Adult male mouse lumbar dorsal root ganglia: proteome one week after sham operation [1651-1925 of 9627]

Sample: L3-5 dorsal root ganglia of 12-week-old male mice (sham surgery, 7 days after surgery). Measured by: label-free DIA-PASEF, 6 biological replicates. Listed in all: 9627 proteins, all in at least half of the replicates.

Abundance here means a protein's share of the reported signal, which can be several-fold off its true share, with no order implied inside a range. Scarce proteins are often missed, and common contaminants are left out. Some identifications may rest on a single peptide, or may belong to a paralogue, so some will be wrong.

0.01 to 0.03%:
* Abcb1a/Abcb1b
* Abcd3
* Abcf1
* Abhd16a
* Abi1
* Acads
* Acbd3
* Acin1
* Aco1
* Acot13
* Acox1
* Acsf3
* Acss2
* Actn2/Actn4
* Adprh
* Agfg1
* Ahctf1
* Akr7a2
* Aldh3a1/Aldh3a2
* Anp32e
* Ap1g1
* Apex1
* Arf6
* Arglu1
* Arhgef6
* Arl3
* Arrb1
* Aspn
* Atp6v0a1
* Atp6v1d
* Blmh
* Blvra
* Bri3bp
* Btf3l4
* Cars1
* Cc2d2a
* Ccdc93
* Cd82
* Cdc42ep4
* Cept1
* Chid1
* Ckap5
* Clptm1
* Cnbp
* Cnot1
* Cntf
* Cntn1
* Cops8
* Coro1c
* Coro2b
* Coro7
* Cpd
* Crip1
* Cul2
* Cul3
* Cyria/Cyrib
* Cyrib
* Dad1
* Degs1
* Dgki
* Dhrs4
* Dhx15
* Dnajc3
* Dnm2/Dnm3
* Dpp7
* Dpysl4
* Drg1
* Dynlt3
* Ech1
* Efhd2
* Eif2a
* Eif2b1
* Eif2b4
* Eif3m
* Eif4b
* Eif4g2
* Eif5
* Elmo2
* Emc4
* Emc8
* Eps15
* Ergic1
* Ero1a
* Etf1
* Fabp3
* Fam162a
* Fam3c
* Fam98b
* Fbl
* Fdxr
* Fermt1/Fermt2
* Fmnl2
* Fundc2
* Gamt
* Gapdhs
* Gas7
* Gdap1l1
* Gltp
* Gna13
* Gnpda2
* Golga2
* Golim4
* Gpld1
* Gripap1
* Gsk3b
* Gsr
* Gstt1
* Gyg1
* Hdgfl3
* Hibch
* Hmgn2
* Hnrnpul1
* Hras/Kras/Nras
* Hsd17b7
* Hsdl1
* Igsf8
* Il1rap
* Itga2
* Itih3
* Itpa
* Itpr3
* Jakmip3
* Khnyn
* Kif5c
* Kras
* Limch1
* Lnpk
* Lonp1
* Lrp1
* Lsamp
* Lsm4
* Luc7l2
* Mak16
* Manf
* Map1lc3b
* Mat2b
* Matn2
* Mbnl1/Mbnl2
* Mcpt3
* Mcu
* Mfn2
* Mgst3
* Micos13
* Mpc2
* Mpp2
* Mtap
* Mtnd1
* Mtx2
* Myh14
* Myl11
* Myo1e/Myo1f
* Nde1/Ndel1
* Ndufb2
* Ndufb9
* Necap1
* Nes
* Nnt
* Nudt3
* Nup214
* Nup93
* Optn
* Orm1/Orm2
* Oxr1
* Pcp4l1
* Pcsk1n
* Pdcd10
* Pdk3
* Pgam5
* Pgrmc2
* Phyhipl
* Plaa
* Plekha4
* Plpbp
* Pls1/Pls3
* Pltp
* Plxnb1
* Pnp
* Poldip2
* Postn
* Ppa2
* Ppp1r7
* Ppp2r2a
* Ppp5c
* Prkar1a
* Prkar2a
* Prkg1
* Prps1
* Prune2
* Psmd5
* Psmd8
* Psph
* Ptbp3
* Puf60
* Rab35
* Rab8b
* Rad23b
* Rcc2
* Rcn1
* Reep1
* Rimkla
* Rnf14
* Rnf20/Rnf40
* Rnps1
* Rpl22l1
* Rragc/Rragd
* Rras
* RtcA
* Ruvbl2
* Ryr2
* Safb/Safb2
* Sdcbp
* Sec61a2
* Sel1l
* Selenof
* Sgpl1
* Sgta
* Sigmar1
* Slc25a16
* Slc27a1
* Smarcc2
* Snrpa
* Snrpd1
* Snrpf
* Sntb2
* Snu13
* Snx2
* Soga3
* Sorbs2
* Sord
* Spock2
* Spon1
* Srp14
* Srp68
* Srsf5
* Ssbp1
* Stat1
* Stub1
* Stx1b
* Suclg2
* Sumo1
* Sun2
* Surf4
* Svil
* Syngr1
* Tagln
* Tanc2
* Tango2
* Tbcd
* Tex264
* Timm13
* Timm44
* Timm50
* Tinagl1
* Tlcd3b
* Tmco1
* Tmem35a
* Tmx1
* Tomm22
* Tpd52l2
* Tpp1
* Tpr
* Tra2b
* Trappc6b
* Tst
* Ttc1
* Ttn
* Ttyh1
* Twf1
* Txndc17
* Ubap2l
* Ube3c
* Vamp1/Vamp2/Vamp3
* Vps4a/Vps4b
* Vps4b
* Wfs1